Mytilus galloprovincialis MGAL_10B073040, Aubergine

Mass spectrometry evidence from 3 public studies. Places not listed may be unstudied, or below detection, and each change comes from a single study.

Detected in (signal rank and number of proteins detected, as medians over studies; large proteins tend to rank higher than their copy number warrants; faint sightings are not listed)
• oocytes: no. 59 of 2700 (1 study)
• gill: no. 140 of 3600 (1 study)
• hemocytes: no. 170 of 1100 (1 study)